Homo sapiens SMC1B, Structural maintenance of chromosomes protein 1B

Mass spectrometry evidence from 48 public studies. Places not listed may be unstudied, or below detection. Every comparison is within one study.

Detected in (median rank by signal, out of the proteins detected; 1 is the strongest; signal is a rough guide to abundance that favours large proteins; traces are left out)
- testis — no. 160 of 5700 (1 study)
- Merkel cell carcinoma xenograft tumor (Homo sapiens with Mus musculus) — no. 1200 of 11000 (1 study)
- DAOY cells — no. 2200 of 7000 (1 study)
- T-ALL cells — no. 2500 of 7500 (1 study)
- heart left ventricle — no. 1500 of 2500 (1 study)
- SEM cells — no. 2800 of 8100 (1 study)
- RCC4 cells — no. 2600 of 6300 (1 study)
- MOLT-4 cells — no. 2600 of 6100 (1 study)
- A431 cells — no. 3100 of 7900 (1 study)
- NCI-H660 cells — no. 3400 of 9500 (1 study)
- SW620 cells — no. 3100 of 6500 (1 study)
- mesenchymal stem cells — no. 3500 of 7500 (1 study)
- CD34+ hematopoietic stem/progenitor cells — no. 3500 of 7000 (1 study)
- SK-N-SH cells (Homo sapiens with Severe acute respiratory syndrome coronavirus 2) — no. 2900 of 4600 (1 study)
- Jurkat cells — no. 3600 of 7100 (2 studies, 2900 to 4400)
- PNT1A cells — no. 3100 of 5300 (1 study)
- TIG-3 cells — no. 3600 of 6700 (1 study)
- A375 cells — no. 3800 of 7200 (2 studies, 2200 to 5300)
- Flp-In 293 cells — no. 4000 of 7700 (1 study)
- HCT116 cells — no. 4100 of 7600 (2 studies, 2700 to 5600)
- peripheral blood mononuclear cells — no. 3700 of 5900 (1 study)
- 22Rv1 cells — no. 3500 of 5200 (1 study)
- sperm — no. 3900 of 6300 (2 studies, 2500 to 5300)
- MCF7 cells — no. 4100 of 6900 (2 studies, 4000 to 4200)
- HMy2.C1R cells — no. 4400 of 7700 (1 study)
- K562 cells — no. 4300 of 7300 (2 studies, 4300 to 4400)
- embryoid bodies — no. 5000 of 9500 (1 study)
- A2780 cells — no. 4400 of 7300 (1 study)
- JeKo-1 cells — no. 3800 of 5500 (1 study)
- ovarian clear cell carcinoma cells — no. 4100 of 6100 (1 study)
- A549-ACE2 cells — no. 4200 of 6300 (1 study)
- induced pluripotent stem cells — no. 5200 of 9600 (1 study)
- A549-ACE2 cells (Homo sapiens with Severe acute respiratory syndrome coronavirus 2) — no. 4200 of 6300 (1 study)
- PC-3 cells — no. 4500 of 7100 (2 studies, 3100 to 6000)
- MV4-11 cells — no. 4800 of 7400 (1 study)
- embryonic stem cells — no. 5400 of 9000 (1 study)
- LP-1 cells — no. 5200 of 8100 (1 study)
- HAP1 cells — no. 5200 of 7600 (1 study)
- prostate cancer cells — no. 6100 of 9600 (1 study)
- MEL202 R625G-DEG cells — no. 5500 of 7900 (1 study)
- KYSE-270 cells — no. 5600 of 8300 (1 study)
- LNCaP cells — no. 5900 of 8800 (1 study)
- foreskin fibroblasts — no. 6300 of 9000 (1 study)

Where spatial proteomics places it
- nucleus — NCI-H1568 cells, NCI-H1975 cells, NCI-H2009 cells
- cytosol, including cytoskeleton (UniProt gives nucleus and chromosome) — HCC827 cells, NCI-H322 cells

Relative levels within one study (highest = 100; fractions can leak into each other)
- HCC70 cells 100, HCC1569 cells 62, HCC1937 cells 55, HCC1954 cells 51, down to MCF7 cells 46
- MDA-MB-453 cells 100, HCC1599 cells 78, MDA-MB-468 cells 32, HCC1937 cells 32, down to HCC2157 cells 21
- Jurkat cells 100, RPMI-8402 cells 61, A3 cells 52, NALM-16 cells 42, down to RCH-ACV cells 9

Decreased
- embryoid bodies vs iPSCs — embryoid bodies differentiated from human hi12 iPSCs vs human hi12 induced pluripotent stem cells — 1.4x (n=3)
- Inflachromene (5 days) vs untreated — proliferative early-passage human IMR90 lung fibroblasts — 4.1x (n=3)
- serum starvation (0.01% FBS, 1 day) vs complete medium — proliferative early-passage human IMR90 lung fibroblasts — 2x (n=3)
- RNF19B activation vs non-targeting control, both after CTL019 CAR-T cells — human JeKo-1 mantle cell lymphoma cells with CRISPR activation — 1.7x (n=3)
- erdafitinib-resistant vs parental — human JMSU1 bladder cancer cells — 2.3x (n=3)
- long-term estrogen-deprived (LTED) vs parental, both serum-starved and unstimulated — human MCF7 breast cancer cells — quantified only in parental 0 min (n=3)
- tamoxifen-resistant (TAMR) vs parental, both serum-starved and unstimulated — human MCF7 breast cancer cells — quantified only in parental 0 min (n=3)
- 48 h after enzymatic dissociation vs undissociated monolayer — human induced pluripotent stem cell-derived retinal pigment epithelium monolayers — 1.4x (n=3)
- retinoic acid (7 days) vs vehicle — human SH-SY5Y neuroblastoma cells — quantified only in vehicle 7 d (n=3)

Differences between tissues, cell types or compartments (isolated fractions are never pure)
- nucleus vs cytosol, resting cells — Homo sapiens CD4+ T cells — 4.4x higher (n=3)